## Protein abundance in a mosquito-midgut Serratia plymuthica isolate grown on solid medium [1-216 of 433]

Serratia plymuthica is a Gram-negative, facultatively anaerobic bacterium found in the midgut of the dengue mosquito Aedes aegypti, where blood digestion releases large amounts of heme, an iron-containing molecule that promotes reactive oxygen species. A strain isolated from blood-fed female mosquitoes was grown as colonies on a glucose-containing casein peptone agar under three conditions, with or without heme supplements. The colonies were washed and analysed by label-free proteomics, with proteins identified against a reference S. plymuthica proteome. This page pools the culture conditions into one overall profile of the cells' protein content.

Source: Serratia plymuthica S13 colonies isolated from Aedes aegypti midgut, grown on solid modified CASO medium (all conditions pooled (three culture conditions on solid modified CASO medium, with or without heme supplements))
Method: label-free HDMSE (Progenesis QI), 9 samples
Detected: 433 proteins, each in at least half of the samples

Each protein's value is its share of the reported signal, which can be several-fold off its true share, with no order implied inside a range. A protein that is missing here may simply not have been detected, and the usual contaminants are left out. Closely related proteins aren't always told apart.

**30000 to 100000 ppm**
dnaK, Chaperone protein DnaK
groL, 60 kDa chaperonin

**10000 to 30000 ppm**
atpA, ATP synthase subunit alpha
atpD, ATP synthase subunit beta
eno, Enolase
glmU, Bifunctional protein GlmU
M621_03640, LysM domain-containing protein
M621_08225, 6-phosphogluconate dehydrogenase, decarboxylating
M621_08690, Keto-acid formate acetyltransferase
M621_14245, Pyruvate kinase
nusA, Transcription termination/antitermination protein NusA
rplI, 50S ribosomal protein L9
rpoA, DNA-directed RNA polymerase subunit alpha

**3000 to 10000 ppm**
aceE, Pyruvate dehydrogenase E1 component
aceF, Acetyltransferase component of pyruvate dehydrogenase complex
ackA, Acetate kinase
acpP, Acyl carrier protein
aspA, Aspartate ammonia-lyase
atpG, ATP synthase gamma chain
bcp, Thioredoxin-dependent thiol peroxidase
carB, Carbamoyl-phosphate synthase (glutamine-hydrolyzing)
dapD, 2,3,4,5-tetrahydropyridine-2,6-dicarboxylate N-succinyltransferase
ftsZ, Cell division protein FtsZ
fusA, Elongation factor G
gcvP, Glycine dehydrogenase (decarboxylating)
glgC, Glucose-1-phosphate adenylyltransferase
glnA, Glutamine synthetase
glnH, Amino acid ABC transporter substrate-binding protein
glyA, Serine hydroxymethyltransferase
gpmI, 2,3-bisphosphoglycerate-independent phosphoglycerate mutase
grcA, Autonomous glycyl radical cofactor
groS, 10 kDa chaperonin
guaB, Inosine-5'-monophosphate dehydrogenase
hldE, Bifunctional protein HldE
hslU, ATP-dependent protease ATPase subunit HslU
htpG, Chaperone protein HtpG
ilvC, Ketol-acid reductoisomerase
kdsA, 2-dehydro-3-deoxyphosphooctonate aldolase
luxS, S-ribosylhomocysteine lyase
M621_01275, Transcriptional regulator
M621_03435, Serine endoprotease
M621_04945, Peroxiredoxin
M621_06380, Dihydrolipoyllysine-residue succinyltransferase component of 2-oxoglutarate dehydrogenase complex
M621_06390, Succinyl-CoA ligase
M621_06445, Peptidoglycan-associated outer membrane lipoprotein
M621_06650, Molybdenum cofactor biosynthesis protein B
M621_08850, Aromatic amino acid aminotransferase
M621_08855, Outer membrane porin protein C
M621_08955, 3-oxoacyl-[acyl-carrier-protein] synthase 2
M621_08980, Membrane protein
M621_10220, Isocitrate dehydrogenase
M621_11020, Pyruvate kinase
M621_11115, N-ethylmaleimide reductase
M621_11995, ABC transporter substrate-binding protein
M621_13890, Aldehyde-alcohol dehydrogenase
M621_13910, UDP-glucose 6-dehydrogenase
M621_14020, Glyceraldehyde-3-phosphate dehydrogenase
M621_14520, Cold-shock protein
M621_17590, Phosphate acetyltransferase
M621_17835, 3-oxoacyl-ACP synthase
M621_18300, Cysteine synthase
M621_18315, Phosphoenolpyruvate-protein phosphotransferase
M621_18390, Acetyltransferase M621_18390
M621_20955, Fructose-bisphosphate aldolase
M621_21245, Aconitate hydratase B
M621_21255, Dihydrolipoyl dehydrogenase
M621_22165, Aldehyde oxidoreductase
M621_22995, Rod shape-determining protein Mbl
M621_23050, Carbonic anhydrase
maeA, NAD-dependent malic enzyme
mdh, Malate dehydrogenase
metK, S-adenosylmethionine synthase
murG, UDP-N-acetylglucosamine--N-acetylmuramyl-(pentapeptide) pyrophosphoryl-undecaprenol N-acetylglucosamine transferase
pgk, Phosphoglycerate kinase
pmbA, Peptidase PmbA
pnp, Polyribonucleotide nucleotidyltransferase
proS, Proline--tRNA ligase
prs, Ribose-phosphate pyrophosphokinase
purA, Adenylosuccinate synthetase
ribH, 6,7-dimethyl-8-ribityllumazine synthase
rplA, 50S ribosomal protein L1
rplF, 50S ribosomal protein L6
rplJ, 50S ribosomal protein L10
rplK, 50S ribosomal protein L11
rplQ, 50S ribosomal protein L17
rplV, 50S ribosomal protein L22
rpsA, 30S ribosomal protein S1
rpsE, 30S ribosomal protein S5
sspA, Stringent starvation protein A
sucC, Succinyl-CoA ligase
tig, Trigger factor
tldD, Protease TldD
tolB, Protein TolB
tpx, Probable thiol peroxidase
trxA, Thioredoxin
tsf, Elongation factor Ts
wecC, UDP-N-acetyl-D-mannosamine dehydrogenase

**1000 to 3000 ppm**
accA, Acetyl-coenzyme A carboxylase carboxyl transferase subunit alpha
adk, Adenylate kinase
argG, Argininosuccinate synthase
asd, Aspartate-semialdehyde dehydrogenase
atpC, ATP synthase epsilon chain
bamA, Outer membrane protein assembly factor BamA
bamC, Outer membrane protein assembly factor BamC
carA, Carbamoyl-phosphate synthase small chain
clpB, Chaperone protein ClpB
clpP, ATP-dependent Clp protease proteolytic subunit
clpX, ATP-dependent Clp protease ATP-binding subunit ClpX
deoB, Phosphopentomutase
deoD, Purine nucleoside phosphorylase DeoD-type
dkgA, 2,5-diketo-D-gluconic acid reductase
fabG, 3-ketoacyl-ACP reductase
fabZ, 3-hydroxyacyl-[acyl-carrier-protein] dehydratase FabZ
fadB, Fatty acid oxidation complex subunit alpha
fbp, Fructose-1,6-bisphosphatase class 1
frr, Ribosome-recycling factor
glmM, Phosphoglucosamine mutase
glmS, Glutamine--fructose-6-phosphate aminotransferase [isomerizing]
gpmA, 2,3-bisphosphoglycerate-dependent phosphoglycerate mutase
hemL, Glutamate-1-semialdehyde 2,1-aminomutase
hisS, Histidine--tRNA ligase
hutU, Urocanate hydratase
ilvD, Dihydroxy-acid dehydratase
ilvH, Acetolactate synthase
M621_00100, Outer membrane lipoprotein
M621_00200, Superoxide dismutase
M621_00475, Peptide ABC transporter substrate-binding protein
M621_00915, Amino acid ABC transporter substrate-binding protein
M621_02790, Osmotically-inducible protein Y
M621_02920, Protein CreA
M621_02925, Transcriptional regulator
M621_02945, Threonine synthase
M621_03760, Uncharacterized protein
M621_04495, Aminoacyl-histidine dipeptidase
M621_05120, Transcriptional regulator
M621_05125, Peptidylprolyl isomerase
M621_05200, Glycoprotein-polysaccharide metabolism protein
M621_05355, Multidrug transporter
M621_06245, Phosphoglucomutase
M621_06510, Phospho-2-dehydro-3-deoxyheptonate aldolase
M621_07400, Phenazine biosynthesis protein PhzF family protein
M621_07890, Glutathione ABC transporter substrate-binding protein GsiB
M621_08635, Thioredoxin reductase
M621_08640, AsnC family transcriptional regulator
M621_09595, 3-oxoacyl-[acyl-carrier-protein] synthase 2
M621_10670, Transcriptional regulator
M621_11015, Murein lipoprotein
M621_11210, Glutathionine S-transferase
M621_11520, Mannose-6-phosphate isomerase
M621_11605, Malonic semialdehyde reductase
M621_13875, Peptide ABC transporter substrate-binding protein
M621_14035, PrkA family serine protein kinase
M621_14180, Site-determining protein
M621_17520, NADH-quinone oxidoreductase
M621_17555, Aminotransferase AlaT
M621_17680, Semialdehyde dehydrogenase
M621_18310, PTS sugar transporter
M621_18320, PTS glucose transporter subunit IIA
M621_19260, Iron-sulfur cluster assembly scaffold protein IscU
M621_19280, Inositol monophosphatase
M621_20230, LOG family protein ygdH
M621_21205, ABC transporter ATP-binding protein
M621_22625, Outer membrane lipoprotein
M621_22655, Glutamate synthase subunit beta
M621_22690, Serine endoprotease
M621_23190, Single-stranded DNA-binding protein
M621_23790, Peptidyl-prolyl cis-trans isomerase
M621_24460, Glutamate dehydrogenase
M621_24520, Glutathione reductase
M621_25465, D-ribose transporter subunit RbsB
M621_25585, Phosphate-binding protein PstS
map, Methionine aminopeptidase
metG, Methionine--tRNA ligase
metN, Methionine import ATP-binding protein MetN
mtlD, Mannitol-1-phosphate 5-dehydrogenase
ndk, Nucleoside diphosphate kinase
nfuA, Fe/S biogenesis protein NfuA
nusG, Transcription termination/antitermination protein NusG
ompR, Transcriptional regulator
pepB, Peptidase B
pgi, Glucose-6-phosphate isomerase
prmA, Ribosomal protein L11 methyltransferase
purD, Phosphoribosylamine--glycine ligase
purH, Bifunctional purine biosynthesis protein PurH
purL, Phosphoribosylformylglycinamidine synthase
purM, Phosphoribosylformylglycinamidine cyclo-ligase
pyrD, Dihydroorotate dehydrogenase (quinone)
pyrG, CTP synthase
pyrH, Uridylate kinase
recA, Protein RecA
rfaD, ADP-L-glycero-D-manno-heptose-6-epimerase
rplC, 50S ribosomal protein L3
rplD, 50S ribosomal protein L4
rplE, 50S ribosomal protein L5
rplL, 50S ribosomal protein L7/L12
rplN, 50S ribosomal protein L14
rplS, 50S ribosomal protein L19
rplX, 50S ribosomal protein L24
rpsB, 30S ribosomal protein S2
rpsF, 30S ribosomal protein S6
rpsH, 30S ribosomal protein S8
rpsP, 30S ribosomal protein S16
rraA, Regulator of ribonuclease activity A
sdhA, Succinate dehydrogenase flavoprotein subunit
serC, Phosphoserine aminotransferase
speA, Biosynthetic arginine decarboxylase
tal, Transaldolase
tpiA, Triosephosphate isomerase
tuf, Elongation factor Tu
tyrS, Tyrosine--tRNA ligase
upp, Uracil phosphoribosyltransferase
wecE, dTDP-4-amino-4,6-dideoxygalactose transaminase
ychF, Ribosome-binding ATPase YchF

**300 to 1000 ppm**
M621_06000, D-alanyl-D-alanine carboxypeptidase
M621_07515, Outer membrane phosphoporin protein E
slyA, Transcriptional regulator SlyA

The chaperones GroL and DnaK lead the list, followed by glycolytic enzymes (enolase, pyruvate kinase, phosphoglycerate mutase) and ATP synthase subunits, as expected for a growing bacterium. Pyruvate formate-lyase and its glycyl radical cofactor GrcA are also prominent, which fits fermentative metabolism of glucose in dense colonies. Antioxidant enzymes such as thiol peroxidase and a peroxiredoxin rank high. Values are each protein's share of the total measured protein signal, not absolute amounts.